Em-like protein GEA1 (EM1) in Arabidopsis thaliana

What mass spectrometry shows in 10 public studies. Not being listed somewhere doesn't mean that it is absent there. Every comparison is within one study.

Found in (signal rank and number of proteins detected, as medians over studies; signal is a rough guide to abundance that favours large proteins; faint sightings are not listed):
- seed	no. 46 of 1400 (3 studies, 19 to 590)
- dry seed	no. 250 of 2800 (1 study)
- seedling	no. 1600 of 4400 (4 studies, 460 to 3100)

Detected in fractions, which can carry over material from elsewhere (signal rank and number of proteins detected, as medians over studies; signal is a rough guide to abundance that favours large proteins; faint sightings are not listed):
- seed, polysomes	no. 58 of 5300 (1 study)
- seed, heat-stable proteome	no. 16 of 250 (1 study)
- seed, monosomes	no. 140 of 6300 (1 study)
- germinating seed, heat-stable proteome	no. 100 of 490 (1 study)

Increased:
- Cvi-0 vs Col-0, imbibed seeds, monosomal fraction — seeds of Arabidopsis thaliana accession Cvi-0 vs seeds of Arabidopsis thaliana accession Col-0 — 52x (n=3)
- Cvi-0 vs Col-0, imbibed seeds, polysomal fraction — seeds of Arabidopsis thaliana accession Cvi-0 vs seeds of Arabidopsis thaliana accession Col-0 — 20x (n=3)

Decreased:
- 26 h vs 6 h after imbibition — seeds of Arabidopsis thaliana Col-0 — 3.3x (n=3)
- 48 h vs 26 h after imbibition — seeds of Arabidopsis thaliana Col-0 — 18x (n=3)
- 72 h vs 48 h after imbibition — seeds of Arabidopsis thaliana Col-0 — 12x (n=3)
- imbibed (48 h) vs after-ripened seeds, monosomal fraction — seeds of Arabidopsis thaliana accession Col-0 — 36x (n=3)
- imbibed (48 h) vs freshly harvested seeds, polysomal fraction — seeds of Arabidopsis thaliana accession Col-0 — 55x (n=3)
- 72 h white light vs 0 h (etiolated) — whole seedlings of Arabidopsis thaliana Col-0 grown 3 days in the dark — 2.6x (n=3)
- 96 h white light vs 0 h (etiolated) — whole seedlings of Arabidopsis thaliana Col-0 grown 3 days in the dark — 2.5x (n=3)